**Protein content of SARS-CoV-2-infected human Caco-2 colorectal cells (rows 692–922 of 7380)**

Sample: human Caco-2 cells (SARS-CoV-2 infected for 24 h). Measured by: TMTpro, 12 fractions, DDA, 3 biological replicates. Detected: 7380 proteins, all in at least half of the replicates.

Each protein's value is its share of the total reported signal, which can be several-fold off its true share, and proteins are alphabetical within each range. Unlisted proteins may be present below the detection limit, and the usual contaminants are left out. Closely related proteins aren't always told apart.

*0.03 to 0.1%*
ATP-binding cassette sub-family F member 1 (ABCF1); Complex I assembly factor ACAD9, mitochondrial (ACAD9); Very long-chain specific acyl-CoA dehydrogenase, mitochondrial (ACADVL); Cytoplasmic aconitate hydratase (ACO1); Apoptosis-inducing factor 1, mitochondrial (AIFM1); Aminoacyl tRNA synthase complex-interacting multifunctional protein 2 (AIMP2); Aldehyde dehydrogenase, mitochondrial (ALDH2); 4-trimethylaminobutyraldehyde dehydrogenase (ALDH9A1); Acidic leucine-rich nuclear phosphoprotein 32 family member A (ANP32A); Acidic leucine-rich nuclear phosphoprotein 32 family member B (ANP32B); AP-3 complex subunit beta-1 (AP3B1); Sodium/potassium-transporting ATPase subunit beta-3 (ATP1B3); ATP synthase subunit epsilon-like protein, mitochondrial (ATP5F1EP2); Ataxin-2-like protein (ATXN2L); Basigin (BSG); Chromobox protein homolog 3 (CBX3); Cadherin-1 (CDH1).
Liver carboxylesterase 1 (CES1); Clathrin interactor 1 (CLINT1); COP9 signalosome complex subunit 2 (COPS2); Cytochrome c oxidase subunit 5A, mitochondrial (COX5A); Casein kinase II subunit alpha' (CSNK2A2); Protein DEK (DEK); H/ACA ribonucleoprotein complex subunit DKC1 (DKC1); Dihydropyrimidinase-related protein 2 (DPYSL2); Desmoglein-2 (DSG2); Endothelial differentiation-related factor 1 (EDF1); Epidermal growth factor receptor (EGFR); Eukaryotic translation initiation factor 5B (EIF5B); Echinoderm microtubule-associated protein-like 4 (EML4); Band 4.1-like protein 2 (EPB41L2); RNA-binding protein EWS (EWSR1); Glyoxalase domain-containing protein 4 (GLOD4); Aspartate aminotransferase, cytoplasmic (GOT1).
Histone H1.10 (H1-10); Hydroxyacyl-coenzyme A dehydrogenase, mitochondrial (HADH); Adenosine 5'-monophosphoramidase HINT1 (HINT1); Heterogeneous nuclear ribonucleoprotein U-like protein 1 (HNRNPUL1); Protein HTATIP2 (HTATIP2); Isopentenyl-diphosphate Delta-isomerase 1 (IDI1); Cation-independent mannose-6-phosphate receptor (IGF2R); La-related protein 1 (LARP1); Galectin-3 (LGALS3); Protein ERGIC-53 (LMAN1); MAGUK p55 subfamily member 7 (MPP7); Myb-binding protein 1A (MYBBP1A); N-alpha-acetyltransferase 15, NatA auxiliary subunit (NAA15); Nicotinamide phosphoribosyltransferase (NAMPT); Oxysterol-binding protein 1 (OSBP); Protein-L-isoaspartate(D-aspartate) O-methyltransferase (PCMT1); Pinin (PNN).
Peroxiredoxin-4 (PRDX4); Pre-mRNA-processing factor 40 homolog A (PRPF40A); 26S proteasome non-ATPase regulatory subunit 12 (PSMD12); 26S proteasome non-ATPase regulatory subunit 4 (PSMD4); Paraspeckle component 1 (PSPC1); Ras-related protein Rab-14 (RAB14); RRP12-like protein (RRP12); SAP domain-containing ribonucleoprotein (SARNP); Leukocyte elastase inhibitor (SERPINB1); 14-3-3 protein sigma (SFN); Sideroflexin-1 (SFXN1); Tricarboxylate transport protein, mitochondrial (SLC25A1); U1 small nuclear ribonucleoprotein 70 kDa (SNRNP70); Succinate--CoA ligase [ADP-forming] subunit beta, mitochondrial (SUCLA2); Tripeptidyl-peptidase 2 (TPP2); U2 snRNP-associated SURP motif-containing protein (U2SURP); SUMO-activating enzyme subunit 2 (UBA2).

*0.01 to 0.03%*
ORF9b protein (9b) from Severe acute respiratory syndrome coronavirus 2; Actin-like protein 8 (ACTL8); Alpha-adducin (ADD1); Adenosine kinase (ADK); Adenylosuccinate lyase (ADSL); Adenylosuccinate synthetase isozyme 2 (ADSS2); Afadin (AFDN); Anterior gradient protein 2 homolog (AGR2); Adenylate kinase 4, mitochondrial (AK4); Aldehyde dehydrogenase 1A1 (ALDH1A1); AP-2 complex subunit beta (AP2B1); AP-3 complex subunit delta-1 (AP3D1); Amyloid beta precursor like protein 2 (APLP2); Adenine phosphoribosyltransferase (APRT); ADP-ribosylation factor GTPase-activating protein 1 (ARFGAP1); Actin-related protein 2/3 complex subunit 3 (ARPC3); Aspartyl/asparaginyl beta-hydroxylase (ASPH); ATP synthase peripheral stalk subunit b, mitochondrial (ATP5PB); Branched-chain-amino-acid aminotransferase, cytosolic (BCAT1); Calpain-2 catalytic subunit (CAPN2); Calpain-6 (CAPN6); Peripheral plasma membrane protein CASK (CASK); Catalase (CAT).
Chromobox protein homolog 1 (CBX1); Chromobox protein homolog 5 (CBX5); Cell division cycle and apoptosis regulator protein 1 (CCAR1); CD2-associated protein (CD2AP); CCAAT/enhancer-binding protein zeta (CEBPZ); Clathrin light chain A (CLTA); Calponin-3 (CNN3); CCR4-NOT transcription complex subunit 1 (CNOT1); COP9 signalosome complex subunit 4 (COPS4); Copine-1 (CPNE1); Cleavage and polyadenylation specificity factor subunit 6 (CPSF6); Cleavage and polyadenylation specificity factor subunit 7 (CPSF7); Lysosomal protective protein (CTSA); Cullin-1 (CUL1); NADH-cytochrome b5 reductase 3 (CYB5R3); Delta(24)-sterol reductase (DHCR24); Disks large homolog 1 (DLG1); DnaJ homolog subfamily A member 2 (DNAJA2); DnaJ homolog subfamily C member 7 (DNAJC7); DNA (cytosine-5)-methyltransferase 1 (DNMT1); Thymidylate kinase (DTYMK); Enhancer of mRNA-decapping protein 4 (EDC4); Eukaryotic translation initiation factor 2A (EIF2A).
Eukaryotic translation initiation factor 3 subunit E (EIF3E); Eukaryotic translation initiation factor 3 subunit G (EIF3G); Eukaryotic translation initiation factor 3 subunit J (EIF3J); Eukaryotic translation initiation factor 3 subunit K (EIF3K); Receptor tyrosine-protein kinase erbB-2 (ERBB2); ERO1-like protein alpha (ERO1A); Eukaryotic peptide chain release factor subunit 1 (ETF1); Squalene synthase (FDFT1); Flotillin-1 (FLOT1); pre-rRNA 2'-O-ribose RNA methyltransferase FTSJ3 (FTSJ3); RNA-binding protein FUS (FUS); Golgi reassembly-stacking protein 2 (GORASP2); Alanine aminotransferase 2 (GPT2); Glutathione S-transferase omega-1 (GSTO1); HEAT repeat-containing protein 1 (HEATR1); Signal peptide peptidase (HM13); 3-hydroxyacyl-CoA dehydrogenase type-2 (HSD17B10); Isoleucine--tRNA ligase, cytoplasmic (IARS1); Isocitrate dehydrogenase [NAD] subunit alpha, mitochondrial (IDH3A); Insulin-like growth factor 2 mRNA-binding protein 2 (IGF2BP2); Importin-9 (IPO9); Ubiquitin-like protein ISG15 (ISG15); Integrin alpha-V (ITGAV).
Inositol 1,4,5-trisphosphate-gated calcium channel ITPR3 (ITPR3); KH domain-containing, RNA-binding, signal transduction-associated protein 1 (KHDRBS1); Importin subunit alpha-1 (KPNA2); Endoribonuclease LACTB2 (LACTB2); Mesencephalic astrocyte-derived neurotrophic factor (MANF); LRP chaperone MESD (MESD); Malectin (MLEC); Mitochondrial carrier homolog 2 (MTCH2); Myeloid-derived growth factor (MYDGF); Nascent polypeptide-associated complex subunit alpha (NACA); Condensin complex subunit 1 (NCAPD2); Nuclear cap-binding protein subunit 1 (NCBP1); Nck-associated protein 1 (NCKAP1); NADH-ubiquinone oxidoreductase 75 kDa subunit, mitochondrial (NDUFS1); Neurolysin, mitochondrial (NLN); Nucleolar complex protein 2 homolog (NOC2L); Nucleolar protein 58 (NOP58); Vesicle-fusing ATPase (NSF); NSFL1 cofactor p47 (NSFL1C); Nuclear pore complex protein Nup133 (NUP133); Nuclear pore complex protein Nup214 (NUP214); Pyruvate dehydrogenase protein X component, mitochondrial (PDHX); PDZ and LIM domain protein 5 (PDLIM5).
Sister chromatid cohesion protein PDS5 homolog A (PDS5A); Sister chromatid cohesion protein PDS5 homolog B (PDS5B); Xaa-Pro dipeptidase (PEPD); Pescadillo homolog (PES1); ATP-dependent 6-phosphofructokinase, muscle type (PFKM); Phosphoglucomutase-1 (PGM1); Phosphoacetylglucosamine mutase (PGM3); Plakophilin-3 (PKP3); Plexin-B2 (PLXNB2); DNA-directed RNA polymerase II subunit RPB2 (POLR2B); Inorganic pyrophosphatase 2, mitochondrial (PPA2); Peptidyl-prolyl cis-trans isomerase D (PPID); Protein PRRC2C (PRRC2C); Prosaposin (PSAP); PC4 and SFRS1-interacting protein (PSIP1); Proteasome subunit alpha type-4 (PSMA4); Proteasome subunit beta type-1 (PSMB1); 26S proteasome non-ATPase regulatory subunit 7 (PSMD7); Tyrosine-protein phosphatase non-receptor type 1 (PTPN1); Pyrroline-5-carboxylate reductase 1, mitochondrial (PYCR1); Ras-related protein Rab-18 (RAB18); Ras-related protein Rab-1A (RAB1A); mRNA export factor RAE1 (RAE1).
RNA-binding protein 39 (RBM39); Regulator of chromosome condensation (RCC1); Large ribosomal subunit protein eL22 (RPL22); Small ribosomal subunit protein uS10 (RPS20); Small ribosomal subunit protein uS12 (RPS23); Small ribosomal subunit protein eS26 (RPS26); RNA transcription, translation and transport factor protein (RTRAF); Spliceosome associated factor 3, U4/U6 recycling protein (SART3); Protein transport protein Sec23A (SEC23A); Protein transport protein Sec24A (SEC24A); Protein transport protein Sec24C (SEC24C); Solute carrier family 12 member 2 (SLC12A2); Mitochondrial adenyl nucleotide antiporter SLC25A24 (SLC25A24); SRA stem-loop-interacting RNA-binding protein, mitochondrial (SLIRP); Structural maintenance of chromosomes flexible hinge domain-containing protein 1 (SMCHD1); Spermine synthase (SMS); Small nuclear ribonucleoprotein G (SNRPG); Sorbitol dehydrogenase (SORD); C-Jun-amino-terminal kinase-interacting protein 4 (SPAG9); Kunitz-type protease inhibitor 1 (SPINT1); Serine/arginine-rich splicing factor 7 (SRSF7); START domain-containing protein 10 (STARD10); Stomatin-like protein 2, mitochondrial (STOML2).
Succinate--CoA ligase [GDP-forming] subunit beta, mitochondrial (SUCLG2); Transcription elongation factor SPT6 (SUPT6H); Nesprin-2 (SYNE2); FAST kinase domain-containing protein 4 (TBRG4); Transcription elongation regulator 1 (TCERG1); Very-long-chain enoyl-CoA reductase (TECR); Mitochondrial import inner membrane translocase subunit TIM44 (TIMM44); Tropomodulin-3 (TMOD3); Tropomyosin alpha-3 chain (TPM3); Tropomyosin alpha-4 chain (TPM4); E3 ubiquitin/ISG15 ligase TRIM25 (TRIM25); tRNA methyltransferase 10 homolog C (TRMT10C); Tubulin beta-4B chain (TUBB4B); Ubiquitin-associated protein 2-like (UBAP2L); Ubiquitin-conjugating enzyme E2 variant 1 (UBE2V1); E3 UFM1-protein ligase 1 (UFL1); Cytochrome b-c1 complex subunit 7 (UQCRB); Ubiquitin carboxyl-terminal hydrolase 10 (USP10); Ubiquitin carboxyl-terminal hydrolase 7 (USP7); Synaptic vesicle membrane protein VAT-1 homolog (VAT1); Xaa-Pro aminopeptidase 1 (XPNPEP1); Exportin-5 (XPO5); 5'-3' exoribonuclease 2 (XRN2).
14-3-3 protein eta (YWHAH); Zinc finger CCCH domain-containing protein 15 (ZC3H15).